Tubulin beta chain (TUBB), Chlorocebus sabaeus [A0A0D9R7E7]

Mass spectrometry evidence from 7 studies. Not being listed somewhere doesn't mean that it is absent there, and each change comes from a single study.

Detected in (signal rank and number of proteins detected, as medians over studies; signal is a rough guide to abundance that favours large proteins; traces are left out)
• COS-7 cells [no. 17 of 7900 (1 study)]
• Vero E6 cells (Chlorocebus sabaeus with Severe acute respiratory syndrome coronavirus 2) [no. 30 of 2900 (6 studies, 9 to 920)]
• Vero E6 cells [no. 520 of 5100 (2 studies, 57 to 980)]